Phosphosite changes in human coronary artery endothelial cells after 5 minutes of VEGFA

Primary human coronary artery endothelial cells in culture were stimulated with VEGFA (50 ng/ml) for 5 minutes and compared with unstimulated cells. VEGFA binds VEGFR2 on endothelial cells and rapidly switches on kinase cascades including ERK, p38, PLC-gamma/PKC and PI3K–AKT that drive migration, permeability and angiogenesis. Phosphopeptides were enriched with TiO2 and Fe-NTA and measured label-free.

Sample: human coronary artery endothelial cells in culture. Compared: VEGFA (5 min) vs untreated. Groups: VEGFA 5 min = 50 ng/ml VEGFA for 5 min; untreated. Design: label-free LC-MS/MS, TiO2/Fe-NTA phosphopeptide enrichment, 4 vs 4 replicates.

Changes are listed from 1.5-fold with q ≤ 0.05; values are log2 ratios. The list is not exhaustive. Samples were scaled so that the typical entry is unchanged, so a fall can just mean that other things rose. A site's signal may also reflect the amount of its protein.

Of 3107 phosphorylation sites compared, 119 were higher and 29 lower in “VEGFA 5 min” than in “untreated”.

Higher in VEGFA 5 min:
ANKS1A S620 [Q92625]: +3.6, 4/4 agree; LIMA1 S369 [Q9UHB6]: +3.6, 4/4 agree; PLCB3 S537 [Q01970]: +3.5, 4/4 agree; PPP1R12A S507 [O14974]: +3.3, 4/4 agree; RAI14 T297 [Q9P0K7]: +3.3, 4/4 agree; PHLDB1 S430 [Q86UU1]: +3.2, 4/4 agree; ERF T526 [P50548]: +2.9, 4/4 agree; STRN4 T377 [Q9NRL3]: +2.9, 4/4 agree; AHNAK S135 [Q09666]: +2.7, 4/4 agree; TMX1 S270 [Q9H3N1]: +2.7, 4/4 agree; SRRM2 S1014 [Q9UQ35]: +2.6, 2/2 agree; RAI14 T249 [Q9P0K7]: +2.6, 4/4 agree; CDC42BPA S1651 [Q5VT25]: +2.6, 4/4 agree; THRAP3 S575 [Q9Y2W1]: +2.6, 4/4 agree; HSPB1 S15 [P04792]: +2.4, 4/4 agree; STK10 T952 [O94804]: +2.4, 4/4 agree; VIM S72 [P08670]: +2.3, 4/4 agree; WFS1 S32 [O76024]: +2.3, 4/4 agree.
DUSP6 S351 [Q16828]: +2.2, 4/4 agree; TMSB4X T23 [P62328]: +2.2, 4/4 agree; LUZP1 S932 [Q86V48]: +2.2, 3/3 agree; FUBP3 T76 [Q96I24]: +2.1, 4/4 agree; RPA1 T204 [P27694]: +2.1, 4/4 agree; ARHGAP31 S335 [Q2M1Z3]: +2.0, 4/4 agree; JCAD S755 [Q9P266]: +2.0, 3/3 agree; MAP2 S821 [P11137]: +1.9, 4/4 agree; PALM2AKAP2 S979 [Q9Y2D5]: +1.9, 4/4 agree; NELFE S115 [P18615]: +1.9, 4/4 agree; TNKS1BP1 S221 [Q9C0C2]: +1.9, 4/4 agree; CLN6 S31 [Q9NWW5]: +1.8, 4/4 agree; R3HDM1 S697 [H7C207]: +1.7, 3/3 agree; PRKRA S18 [O75569]: +1.7, 4/4 agree; RBM7 S136 [Q9Y580]: +1.7, 4/4 agree; SASH1 S813 [O94885]: +1.7, 3/3 agree; GAB3 S482 [Q8WWW8]: +1.7, 4/4 agree; GIGYF1 S638 [O75420]: +1.7, 4/4 agree.
TNKS1BP1 S1545 [Q9C0C2]: +1.6, 4/4 agree; DNAJC2 S49 [Q99543]: +1.6, 4/4 agree; FUNDC2 S151 [Q9BWH2]: +1.6, 4/4 agree; SHE S341 [Q5VZ18]: +1.6, 4/4 agree; DGKH S56 [Q86XP1]: +1.6, 4/4 agree; PDCD4 S457 [Q53EL6]: +1.5, 4/4 agree; MAP3K3 S166 [Q99759]: +1.5, 4/4 agree; MAST4 S2520 [O15021]: +1.5, 4/4 agree; GAPVD1 S902 [Q14C86]: +1.5, 4/4 agree; DENND5A S193 [Q6IQ26]: +1.5, 4/4 agree; ATF7 T53 [P17544]: +1.5, 4/4 agree; LIMCH1 S377 [Q9UPQ0]: +1.5, 4/4 agree; SGTB S297 [Q96EQ0]: +1.5, 4/4 agree; OPTN S342 [Q96CV9]: +1.5, 4/4 agree; PXN S106 [P49023]: +1.5, 4/4 agree; PNN S66 [Q9H307]: +1.4, 4/4 agree; RASIP1 S322 [Q5U651]: +1.4, 4/4 agree; TBC1D22B S116 [Q9NU19]: +1.4, 4/4 agree.
TNIK S640 [Q9UKE5]: +1.4, 4/4 agree; SPECC1L S832 [Q69YQ0]: +1.4, 4/4 agree; RGS12 S172 [O14924]: +1.4, 4/4 agree; NHSL2 S466 [A0A1W2PQQ1]: +1.4, 4/4 agree; ARL6IP6 T19 [Q8N6S5]: +1.3, 4/4 agree; PACS2 S416 [Q86VP3]: +1.3, 4/4 agree; GFPT2 S244 [O94808]: +1.3, 4/4 agree; IFT43 S78 [Q96FT9]: +1.3, 4/4 agree; AHNAK S5110 [Q09666]: +1.3, 4/4 agree; MAP2 S833 [P11137]: +1.2, 4/4 agree; EML3 T881 [Q32P44]: +1.2, 3/3 agree; CLASP1 S646 [Q7Z460]: +1.1, 4/4 agree; TRIO S2671 [O75962]: +1.1, 4/4 agree; PRRC2A S1004 [P48634]: +1.1, 4/4 agree; CEP131 S47 [Q9UPN4]: +1.1, 4/4 agree; PITPNM2 S644 [Q9BZ72]: +1.1, 4/4 agree; ZNF22 S49 [P17026]: +1.0, 4/4 agree; SRSF9 S204 [Q13242]: +1.0, 4/4 agree.
EIF4G1 S1187 [Q04637]: +1.0, 4/4 agree; VEPH1 S425 [Q14D04]: +1.0, 4/4 agree; RBM34 S14 [P42696]: +1.0, 4/4 agree; SSFA2 S1139 [E9PHV5]: +1.0, 4/4 agree; TAOK1 S445 [Q7L7X3]: +1.0, 4/4 agree; RALGPS2 S308 [Q86X27]: +1.0, 4/4 agree; SORBS2 S259 [O94875]: +0.9, 4/4 agree; RIF1 S1579 [Q5UIP0]: +0.9, 4/4 agree; PIK3C2A S338 [O00443]: +0.9, 4/4 agree; CD2AP S256 [Q9Y5K6]: +0.9, 4/4 agree; WIPI2 S413 [Q9Y4P8]: +0.7, 4/4 agree; ARHGAP31 S863 [Q2M1Z3]: +0.7, 4/4 agree.

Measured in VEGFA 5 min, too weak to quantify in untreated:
PHLDB2 S468 [Q86SQ0]: 4/4 replicates; SASH1 S355 [O94885]: 4/4 replicates; CARD10 S638 [Q9BWT7]: 4/4 replicates; PRKD1 S237 [Q15139]: 4/4 replicates; ANLN S485 [Q9NQW6]: 4/4 replicates; AGFG1 S362 [P52594]: 4/4 replicates; NFIB S264 [O00712]: 4/4 replicates; SLC12A2 S77 [P55011]: 4/4 replicates; LARP1 T376 [Q6PKG0]: 4/4 replicates; C10orf32-ASMT S45 [A0A0B4J1R7]: 4/4 replicates; MYO1C S29 [O00159]: 4/4 replicates; SRRM2 T1856 [Q9UQ35]: 4/4 replicates; NUP153 S614 [P49790]: 4/4 replicates; TNFRSF14 S240 [Q92956]: 4/4 replicates; NUP50 S221 [Q9UKX7]: 4/4 replicates; MEPCE S152 [Q7L2J0]: 4/4 replicates; AHNAK S332 [Q09666]: 4/4 replicates; EMCN S247 [Q9ULC0]: 4/4 replicates; PECAM1 T709 [P16284]: 4/4 replicates; FYN S21 [P06241]: 4/4 replicates; PUM2 S587 [Q8TB72]: 4/4 replicates; NCOA7 S441 [Q8NI08]: 4/4 replicates; HDAC7 S109 [Q8WUI4]: 4/4 replicates; PRKD1 S549 [Q15139]: 4/4 replicates; SNRK S569 [Q9NRH2]: 4/4 replicates; DLC1 S1254 [Q96QB1]: 4/4 replicates; SRRM2 T2289 [Q9UQ35]: 4/4 replicates; ARHGAP21 S1713 [Q5T5U3]: 4/4 replicates.
DOCK9 S21 [Q9BZ29]: 4/4 replicates; TJP1 S1051 [Q07157]: 4/4 replicates; IQGAP1 S1443 [P46940]: 4/4 replicates; FOXK1 S428 [P85037]: 4/4 replicates; PRKCE S368 [Q02156]: 4/4 replicates; SSBP3 T360 [Q9BWW4]: 4/4 replicates; RHBDF1 S346 [Q96CC6]: 4/4 replicates.

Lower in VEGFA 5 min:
MLLT1 S475 [Q03111]: -6.6, 2/2 agree; MYCT1 S155 [Q8N699]: -4.4, 4/4 agree; ENSA S109 [O43768]: -4.1, 2/2 agree; PJA1 S70 [Q8NG27]: -3.5, 3/3 agree; CDKN1B S10 [P46527]: -2.8, 2/2 agree; KIAA1671 S1224 [Q9BY89]: -1.6, 4/4 agree; TBC1D4 S591 [O60343]: -1.5, 4/4 agree; MAP3K3 S340 [Q99759]: -1.5, 4/4 agree; CBX1 S89 [P83916]: -1.5, 4/4 agree; TP53BP2 S480 [Q13625]: -1.4, 4/4 agree.
PHLDB1 S971 [Q86UU1]: -1.4, 4/4 agree; SCAF11 S818 [Q99590]: -1.4, 4/4 agree; DBNL T291 [Q9UJU6]: -1.4, 3/3 agree; TJP2 S978 [Q9UDY2]: -1.4, 4/4 agree; PHLDB2 S73 [Q86SQ0]: -1.3, 4/4 agree; ABLIM3 S504 [O94929]: -1.2, 2/2 agree; MLLT4 S1234 [A8MQ02]: -1.2, 4/4 agree; PHLDB1 S419 [Q86UU1]: -1.2, 4/4 agree; CTNND1 S899 [O60716]: -1.2, 4/4 agree; ROBO4 S508 [Q8WZ75]: -1.1, 4/4 agree.
PRRC2C T2682 [Q9Y520]: -1.1, 4/4 agree; USP32 S1423 [Q8NFA0]: -1.0, 3/3 agree; BAG3 S289 [O95817]: -1.0, 4/4 agree; BAG3 T285 [O95817]: -1.0, 4/4 agree; TJP1 S617 [Q07157]: -1.0, 4/4 agree; PI4KA S1436 [P42356]: -1.0, 4/4 agree; SH3PXD2A S333 [H0Y507]: -1.0, 4/4 agree; MAP7D3 S461 [Q8IWC1]: -1.0, 4/4 agree; MEF2D S444 [Q14814]: -0.9, 4/4 agree.

Many of the raised sites lie on cytoskeletal and adhesion proteins such as LIMA1, RAI14, PPP1R12A and vimentin, and HSPB1 S15, a site phosphorylated downstream of p38 via MK2, also rises. Sites on junctional proteins including ZO-1, ZO-2, afadin and p120 catenin are lower, in keeping with VEGFA's effects on endothelial junctions. Changes are in phosphopeptide intensity and may partly reflect protein amount, though that is unlikely to shift much within minutes. The four replicates per condition are technical replicates.